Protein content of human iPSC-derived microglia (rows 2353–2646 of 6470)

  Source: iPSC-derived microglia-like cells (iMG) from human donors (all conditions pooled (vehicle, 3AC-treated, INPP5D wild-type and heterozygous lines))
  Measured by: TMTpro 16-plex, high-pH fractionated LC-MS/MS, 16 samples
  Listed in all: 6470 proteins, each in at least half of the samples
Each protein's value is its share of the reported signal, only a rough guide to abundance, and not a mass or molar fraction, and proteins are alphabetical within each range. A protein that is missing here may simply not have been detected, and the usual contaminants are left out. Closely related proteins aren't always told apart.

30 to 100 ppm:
AACS (Acetoacetyl-CoA synthetase) [Q86V21]; AARS2 (Alanine--tRNA ligase, mitochondrial) [Q5JTZ9]; ABCD1 (ATP-binding cassette sub-family D member 1) [P33897]; ABHD16A (Phosphatidylserine lipase ABHD16A) [O95870]; ACSS1 (Acetyl-coenzyme A synthetase 2-like, mitochondrial) [Q9NUB1]; AGFG1 (Arf-GAP domain and FG repeat-containing protein 1) [P52594]; AGO1 (Protein argonaute-1) [Q9UL18]; AKAP17A (A-kinase anchor protein 17A) [Q02040]; AKAP8 (A-kinase anchor protein 8) [O43823]; AP1G2 (AP-1 complex subunit gamma-like 2) [O75843]; AP2S1 (AP complex subunit sigma) [M0R0N4]; AP3S1 (AP-3 complex subunit sigma-1) [Q92572]; ARAF (Serine/threonine-protein kinase A-Raf) [P10398]; ARFGEF1 (Brefeldin A-inhibited guanine nucleotide-exchange protein 1) [Q9Y6D6]; ARL8B (ADP-ribosylation factor-like protein 8B) [Q9NVJ2]; ARMH3 (Armadillo-like helical domain-containing protein 3) [Q5T2E6]; ARSB (Arylsulfatase B) [P15848]; ATG4C (Cysteine protease ATG4C) [Q96DT6]; ATP6AP1 (V-type proton ATPase subunit S1) [Q15904]; AXL (Tyrosine-protein kinase receptor UFO) [P30530]; BABAM1 (BRISC and BRCA1-A complex member 1) [Q9NWV8]; BACC1 (BPTF-associated chromatin complex component 1) [Q8IXM2]; BECN1 (Beclin-1) [Q14457]; BMP2K (BMP-2-inducible protein kinase) [Q9NSY1]; C1QB (Complement C1q subcomponent subunit B) [A0A0A0MSV6]; C5AR1 (C5a anaphylatoxin chemotactic receptor 1) [P21730]; CARD19 (Caspase recruitment domain-containing protein 19) [Q96LW7].
CARM1 (Histone-arginine methyltransferase CARM1) [Q86X55]; CARS2 (Probable cysteine--tRNA ligase, mitochondrial) [Q9HA77]; CASP6 (Caspase-6) [P55212]; CCDC25 (Coiled-coil domain-containing protein 25) [Q86WR0]; CCDC53 (WASH complex subunit 3) [F5GZ97]; CCDC91 (Coiled-coil domain-containing protein 91) [Q7Z6B0]; CD180 (CD180 antigen) [Q99467]; CD36 (Platelet glycoprotein 4) [P16671]; CDC27 (Cell division cycle 27, isoform CRA_c) [G5EA36]; CDH1 (Cadherin-1) [A0A087WXI5]; CDK2 (Cyclin-dependent kinase 2) [P24941]; CEP135 (Centrosomal protein of 135 kDa) [Q66GS9]; CHD1L (Chromodomain-helicase-DNA-binding protein 1-like) [Q86WJ1]; CHMP2B (Charged multivesicular body protein 2b) [Q9UQN3]; CIRBP (Cold-inducible RNA-binding protein) [Q14011]; CMC1 (COX assembly mitochondrial protein homolog) [Q7Z7K0]; CMPK1 (UMP-CMP kinase) [P30085]; COQ5 (2-methoxy-6-polyprenyl-1,4-benzoquinol methylase, mitochondrial) [Q5HYK3]; COQ9 (Ubiquinone biosynthesis protein COQ9, mitochondrial) [O75208]; COX7A2L (Cytochrome c oxidase subunit 7A2-like, mitochondrial) [O14548]; CPQ (Carboxypeptidase Q) [Q9Y646]; CPSF3 (Cleavage and polyadenylation specificity factor subunit 3) [Q9UKF6]; CRYZL1 (Quinone oxidoreductase-like protein 1) [O95825]; CSNK1A1 (Casein kinase I isoform alpha) [U3KPX3]; CSNK1D (Casein kinase I isoform delta) [H7BYT1]; CTCF (Transcriptional repressor CTCF) [P49711]; CTR9 (RNA polymerase-associated protein CTR9 homolog) [Q6PD62].
CTTNBP2 (Cortactin-binding protein 2) [Q8WZ74]; CYC1 (Cytochrome c1, heme protein, mitochondrial) [P08574]; CYRIA (CYFIP-related Rac1 interactor A) [Q9H0Q0]; DARS2 (Aspartate--tRNA ligase, mitochondrial) [Q6PI48]; DCTN3 (Dynactin subunit 3) [X6RCK5]; DCTN4 (Dynactin subunit 4) [Q9UJW0]; DDT (D-dopachrome decarboxylase) [P30046]; DHRS4 (Dehydrogenase/reductase SDR family member 4) [Q9BTZ2]; DHX16 (Pre-mRNA-splicing factor ATP-dependent RNA helicase DHX16) [O60231]; DIS3L2 (DIS3-like exonuclease 2) [Q8IYB7]; DMAP1 (DNA methyltransferase 1-associated protein 1) [Q9NPF5]; DNAJA3 (DnaJ homolog subfamily A member 3, mitochondrial) [Q96EY1]; DNAJC2 (DnaJ homolog subfamily C member 2) [Q99543]; DOK3 (Docking protein 3) [Q7L591]; DTX3L (E3 ubiquitin-protein ligase DTX3L) [Q8TDB6]; DYNLRB1 (Dynein light chain roadblock-type 1) [B1AKR6]; ECI2 (Enoyl-CoA delta isomerase 2, mitochondrial) [A0A0C4DGA2]; EEF1E1 (Eukaryotic translation elongation factor 1 epsilon-1) [O43324]; EFR3A (Protein EFR3 homolog A) [Q14156]; EIF1 (Eukaryotic translation initiation factor 1) [P41567]; ELP1 (Elongator complex protein 1) [O95163]; EMC7 (Endoplasmic reticulum membrane protein complex subunit 7) [Q9NPA0]; EMG1 (Ribosomal RNA small subunit methyltransferase NEP1) [Q92979]; EP300 (Histone acetyltransferase p300) [Q09472]; ERC1 (ELKS/Rab6-interacting/CAST family member 1) [X6RLX0]; ESYT2 (Extended synaptotagmin-2) [A0A499FIX8]; FAF1 (FAS-associated factor 1) [Q9UNN5].
FAHD1 (Oxaloacetate tautomerase FAHD1, mitochondrial) [Q6P587]; FAM3C (Protein FAM3C) [Q92520]; FGR (Tyrosine-protein kinase Fgr) [P09769]; FIBP (Acidic fibroblast growth factor intracellular-binding protein) [O43427]; FILIP1L (Filamin A-interacting protein 1-like) [Q4L180]; FNBP1L (Formin-binding protein 1-like) [S4R347]; FOCAD (Focadhesin) [Q5VW36]; FRG1 (Protein FRG1) [Q14331]; GALC (Galactocerebrosidase) [P54803]; GHITM (Growth hormone-inducible transmembrane protein) [Q9H3K2]; GLIPR2 (Golgi-associated plant pathogenesis-related protein 1) [Q9H4G4]; GLTP (Glycolipid transfer protein) [Q9NZD2]; GNAI3 (Guanine nucleotide-binding protein G(i) subunit alpha-3) [P08754]; GNPAT (Dihydroxyacetone phosphate acyltransferase) [O15228]; GPATCH8 (G patch domain-containing protein 8) [Q9UKJ3]; GPHN (Gephyrin) [Q9NQX3]; GRN (Progranulin) [P28799]; GSTT1 (Glutathione S-transferase theta-1) [P30711]; GTF3C3 (General transcription factor 3C polypeptide 3) [Q9Y5Q9]; GYS1 (Glycogen [starch] synthase, muscle) [P13807]; HDHD2 (Haloacid dehalogenase-like hydrolase domain-containing protein 2) [Q9H0R4]; HEATR3 (HEAT repeat-containing protein 3) [Q7Z4Q2]; HEATR7A (Maestro heat-like repeat-containing protein family member 1) [E9PHY8]; HEBP1 (Heme-binding protein 1) [Q9NRV9]; HGS (Hepatocyte growth factor-regulated tyrosine kinase substrate) [O14964]; HIF1AN (Hypoxia-inducible factor 1-alpha inhibitor) [Q9NWT6]; HLA-DMB (HLA class II histocompatibility antigen, DM beta chain) [P28068].
HMBS (Porphobilinogen deaminase) [F5H0P4]; HPRT1 (Hypoxanthine-guanine phosphoribosyltransferase) [P00492]; HPS6 (BLOC-2 complex member HPS6) [Q86YV9]; HSP90AB4P (Putative heat shock protein HSP 90-beta 4) [Q58FF6]; HSPA13 (Heat shock 70 kDa protein 13) [P48723]; HTATIP2 (Protein HTATIP2) [Q9BUP3]; HYCC1 (Hyccin) [Q9BYI3]; IDUA (Alpha-L-iduronidase) [P35475]; IFI35 (Interferon-induced 35 kDa protein) [P80217]; IKBIP (Inhibitor of nuclear factor kappa-B kinase-interacting protein) [Q70UQ0]; IL1RAP (Interleukin-1 receptor accessory protein) [Q9NPH3]; IL4I1 (L-amino-acid oxidase) [Q96RQ9]; IRF5 (Interferon regulatory factor 5) [Q13568]; ISY1 (Pre-mRNA-splicing factor ISY1 homolog) [Q9ULR0]; ITGA5 (Integrin alpha-5) [P08648]; JPT2 (Jupiter microtubule associated homolog 2) [Q9H910]; KPNA3 (Importin subunit alpha-4) [O00505]; LAMP2 (Lysosome-associated membrane glycoprotein 2) [P13473]; LARP4B (La-related protein 4B) [Q92615]; LGALS8 (Galectin-8) [O00214]; LHPP (Phospholysine phosphohistidine inorganic pyrophosphate phosphatase) [Q9H008]; LRSAM1 (E3 ubiquitin-protein ligase LRSAM1) [Q6UWE0]; LSG1 (Large subunit GTPase 1 homolog) [Q9H089]; LSM4 (U6 snRNA-associated Sm-like protein LSm4) [V9GZ56]; LTN1 (E3 ubiquitin-protein ligase listerin) [O94822]; MAP2K2 (Dual specificity mitogen-activated protein kinase kinase 2) [P36507]; MAP2K4 (Dual specificity mitogen-activated protein kinase kinase 4) [P45985].
MAP2K6 (Dual specificity mitogen-activated protein kinase kinase 6) [P52564]; MBOAT7 (Membrane-bound acylglycerophosphatidylinositol O-acyltransferase MBOAT7) [Q96N66]; MEF2C (Myocyte-specific enhancer factor 2C) [Q06413]; MEMO1 (Protein MEMO1) [Q9Y316]; MFN2 (Mitofusin-2) [O95140]; MLKL (Mixed lineage kinase domain-like protein) [Q8NB16]; MRPL13 (Large ribosomal subunit protein uL13m) [Q9BYD1]; MRPL14 (Large ribosomal subunit protein uL14m) [Q6P1L8]; MRPL27 (39S ribosomal protein L27, mitochondrial) [D6RAN8]; MRPS27 (28S ribosomal protein S27, mitochondrial) [G5EA06]; MTPN (Myotrophin) [P58546]; MVK (Mevalonate kinase) [F5H8H2]; MYCBP (c-Myc-binding protein) [Q99417]; NAA10 (N-alpha-acetyltransferase 10) [P41227]; NAPRT (Nicotinate phosphoribosyltransferase) [Q6XQN6]; NBEAL2 (Neurobeachin-like protein 2) [Q6ZNJ1]; NCAPG (Condensin complex subunit 3) [Q9BPX3]; NCOA5 (Nuclear receptor coactivator 5) [Q9HCD5]; NDRG3 (Protein NDRG3) [Q9UGV2]; NDUFA13 (NADH dehydrogenase [ubiquinone] 1 alpha subcomplex subunit 13) [Q9P0J0]; NDUFAF4 (NADH dehydrogenase [ubiquinone] 1 alpha subcomplex assembly factor 4) [Q9P032]; NDUFS5 (NADH dehydrogenase [ubiquinone] iron-sulfur protein 5) [O43920]; NF1 (Neurofibromin) [P21359]; NFKB2 (Nuclear factor NF-kappa-B p100 subunit) [Q00653]; NIN (Ninein) [Q8N4C6]; NKRF (NF-kappa-B-repressing factor) [O15226]; NOL11 (Nucleolar protein 11) [Q9H8H0].
NPC1 (NPC intracellular cholesterol transporter 1) [O15118]; NR3C1 (Glucocorticoid receptor) [P04150]; NRBP1 (Nuclear receptor-binding protein) [Q9UHY1]; NUDT3 (Diphosphoinositol polyphosphate phosphohydrolase 1) [O95989]; NUP62 (Nuclear pore glycoprotein p62) [P37198]; NXN (Nucleoredoxin) [Q6DKJ4]; OGA (Protein O-GlcNAcase) [O60502]; OSBPL3 (Oxysterol-binding protein-related protein 3) [Q9H4L5]; PAFAH1B3 (Platelet-activating factor acetylhydrolase IB subunit alpha1) [Q15102]; PAK4 (Serine/threonine-protein kinase PAK 4) [O96013]; PARN (Poly(A)-specific ribonuclease PARN) [A0A494C0W0]; PAXX (Protein PAXX) [Q9BUH6]; PCM1 (Pericentriolar material 1 protein) [A0A5H1ZRS1]; PDK3 ([Pyruvate dehydrogenase (acetyl-transferring)] kinase isozyme 3, mitochondrial) [Q15120]; PDPK1 (3-phosphoinositide-dependent protein kinase 1) [O15530]; PECR (Peroxisomal trans-2-enoyl-CoA reductase) [Q9BY49]; PELP1 (Proline-, glutamic acid- and leucine-rich protein 1) [Q8IZL8]; PGPEP1 (Pyroglutamyl-peptidase 1) [Q9NXJ5]; PHF6 (PHD finger protein 6) [A0A0D9SGE8]; PIGT (GPI transamidase component PIG-T) [A0A1W2PNP0]; PIK3R1 (Phosphatidylinositol 3-kinase regulatory subunit alpha) [P27986]; PIK3R5 (Phosphoinositide 3-kinase regulatory subunit 5) [Q8WYR1]; PLA2G15 (Lysosomal phospholipase A and acyltransferase) [Q8NCC3]; PLCB3 (1-phosphatidylinositol 4,5-bisphosphate phosphodiesterase beta-3) [Q01970]; PLIN2 (Perilipin-2) [Q99541]; POLDIP2 (Polymerase delta-interacting protein 2) [Q9Y2S7]; POLR2G (DNA-directed RNA polymerase II subunit RPB7) [P62487].
POP1 (Ribonucleases P/MRP protein subunit POP1) [Q99575]; POTEF (POTE ankyrin domain family member F) [A5A3E0]; POTEI (POTE ankyrin domain family member I) [P0CG38]; POTEJ (POTE ankyrin domain family member J) [P0CG39]; PPFIA1 (Liprin-alpha-1) [Q13136]; PPIH (Peptidyl-prolyl cis-trans isomerase H) [O43447]; PPIL1 (Peptidyl-prolyl cis-trans isomerase-like 1) [Q9Y3C6]; PPP2CA (Serine/threonine-protein phosphatase 2A catalytic subunit alpha isoform) [P67775]; PPWD1 (Peptidylprolyl isomerase domain and WD repeat-containing protein 1) [Q96BP3]; PRXL2A (Peroxiredoxin-like 2A) [Q9BRX8]; PSIP1 (PC4 and SFRS1-interacting protein) [O75475]; PSMD10 (26S proteasome non-ATPase regulatory subunit 10) [B1AJY7]; PSMG2 (Proteasome assembly chaperone 2) [Q969U7]; PTPRO (Receptor-type tyrosine-protein phosphatase O) [Q16827]; RAB18 (Ras-related protein Rab-18) [Q9NP72]; RAB5B (Ras-related protein Rab-5B) [P61020]; RAB7B (Ras-related protein Rab-7b) [Q96AH8]; RAP1GAP2 (Rap1 GTPase-activating protein 2) [Q684P5]; RASA1 (Ras GTPase-activating protein 1) [P20936]; RBBP5 (Retinoblastoma-binding protein 5) [Q15291]; RBBP6 (E3 ubiquitin-protein ligase RBBP6) [Q7Z6E9]; RBM12B (RNA-binding protein 12B) [Q8IXT5]; RBM27 (RNA-binding protein 27) [Q9P2N5]; RBM28 (RNA-binding protein 28) [Q9NW13]; RFC1 (Replication factor C subunit 1) [P35251]; RFC5 (Replication factor C subunit 5) [P40937]; RGS14 (Regulator of G-protein-signaling 14) [H0Y8W3].
RNGTT (mRNA-capping enzyme) [O60942]; RPL27A (60S ribosomal protein L27a) [E9PLL6]; RPRD1B (Regulation of nuclear pre-mRNA domain-containing protein 1B) [Q9NQG5]; RPS20 (Small ribosomal subunit protein uS10) [P60866]; RREB1 (Ras-responsive element-binding protein 1) [Q92766]; SAFB2 (Scaffold attachment factor B2) [Q14151]; SARS2 (Serine--tRNA ligase, mitochondrial) [M0QWZ7]; SCAMP2 (Secretory carrier-associated membrane protein 2) [O15127]; SDF4 (45 kDa calcium-binding protein) [A0A5F9UP49]; SEC24B (Protein transport protein Sec24B) [O95487]; SELENOH (Selenoprotein H) [Q8IZQ5]; SEPTIN3 (Neuronal-specific septin-3) [A0A2R8Y4H2]; SETX (Probable helicase senataxin) [Q7Z333]; SGPP1 (Sphingosine-1-phosphate phosphatase 1) [Q9BX95]; SLC12A6 (Solute carrier family 12 member 6) [Q9UHW9]; SLC12A7 (Solute carrier family 12 member 7) [Q9Y666]; SLC1A4 (Neutral amino acid transporter A) [P43007]; SLC27A1 (Long-chain fatty acid transport protein 1) [Q6PCB7]; SMARCAD1 (SWI/SNF-related matrix-associated actin-dependent regulator of chromatin subfamily A containing DEAD/H box 1) [Q9H4L7]; SMARCC1 (SWI/SNF complex subunit SMARCC1) [Q92922]; SMARCD2 (SWI/SNF-related matrix-associated actin-dependent regulator of chromatin subfamily D member 2) [Q92925]; SMG1 (Serine/threonine-protein kinase SMG1) [Q96Q15]; SMPDL3B (Acid sphingomyelinase-like phosphodiesterase 3b) [Q92485]; SNX4 (Sorting nexin-4) [O95219]; SPART (Spartin) [Q8N0X7]; SPATA20 (Spermatogenesis-associated protein 20) [A0A0U1RRL8]; SPCS3 (Signal peptidase complex subunit 3) [P61009].
SPEN (Msx2-interacting protein) [Q96T58]; SPR (Sepiapterin reductase) [P35270]; SREK1 (Splicing regulatory glutamine/lysine-rich protein 1) [Q8WXA9]; SRSF10 (Serine/arginine-rich splicing factor 10) [O75494]; SSR4 (Translocon-associated protein subunit delta) [P51571]; SUGP2 (SURP and G-patch domain-containing protein 2) [Q8IX01]; SUN2 (SUN domain-containing protein 2) [Q9UH99]; TAOK1 (Serine/threonine-protein kinase TAO1) [Q7L7X3]; TASOR (Protein TASOR) [Q9UK61]; TBC1D23 (TBC1 domain family member 23) [Q9NUY8]; TBCE (Tubulin-specific chaperone E) [Q15813]; TBK1 (Serine/threonine-protein kinase TBK1) [A0A494C045]; TBL3 (Transducin beta-like protein 3) [Q12788]; TDP1 (Tyrosyl-DNA phosphodiesterase 1) [Q9NUW8]; TGFBI (Transforming growth factor-beta-induced protein ig-h3) [Q15582]; THEMIS2 (Protein THEMIS2) [Q5TEJ8]; THOC3 (THO complex subunit 3) [Q96J01]; TLR8 (Toll-like receptor 8) [Q9NR97]; TM9SF2 (Transmembrane 9 superfamily member 2) [Q99805]; TMCC3 (Transmembrane and coiled-coil domain family 3, isoform CRA_c) [G3V207]; TMED9 (Transmembrane emp24 domain-containing protein 9) [Q9BVK6]; TMEM11 (Transmembrane protein 11, mitochondrial) [P17152]; TNIP1 (TNFAIP3-interacting protein 1) [Q15025]; TNPO3 (Transportin-3) [Q9Y5L0]; TNS3 (Tensin-3) [Q68CZ2]; TOMM22 (Mitochondrial import receptor subunit TOM22 homolog) [Q9NS69]; TRAPPC10 (Trafficking protein particle complex subunit 10) [P48553].
TRAPPC2L (Trafficking protein particle complex subunit 2-like protein) [H3BP13]; TRAPPC4 (Trafficking protein particle complex subunit 4) [Q9Y296]; TTC1 (Tetratricopeptide repeat protein 1) [Q99614]; TXLNA (Alpha-taxilin) [P40222]; TXNL4A (Thioredoxin-like protein 4A) [P83876]; UBA7 (Ubiquitin-like modifier-activating enzyme 7) [P41226]; UBE2H (Ubiquitin-conjugating enzyme E2 H) [C9J8Q9]; UBE3C (Ubiquitin-protein ligase E3C) [Q15386]; UBR1 (E3 ubiquitin-protein ligase UBR1) [Q8IWV7]; UBXN1 (UBX domain-containing protein 1) [Q04323]; UPF2 (Regulator of nonsense transcripts 2) [Q9HAU5]; UTP14A (U3 small nucleolar RNA-associated protein 14 homolog A) [Q9BVJ6]; UTP4 (U3 small nucleolar RNA-associated protein 4 homolog) [Q969X6]; VPS26B (Vacuolar protein sorting-associated protein 26B) [Q4G0F5]; WDFY3 (WD repeat and FYVE domain-containing protein 3) [Q8IZQ1]; WDR33 (pre-mRNA 3' end processing protein WDR33) [Q9C0J8]; WDR75 (WD repeat-containing protein 75) [Q8IWA0]; XPO4 (Exportin-4) [Q9C0E2]; XRCC4 (DNA repair protein XRCC4) [Q13426]; ZC3H11A (Zinc finger CCCH domain-containing protein 11A) [O75152]; ZC3H13 (Zinc finger CCCH domain-containing protein 13) [Q5T200]; ZC3H14 (Zinc finger CCCH domain-containing protein 14) [Q6PJT7]; ZC3H4 (Zinc finger CCCH domain-containing protein 4) [Q9UPT8]; ZFP91 (E3 ubiquitin-protein ligase ZFP91) [Q96JP5].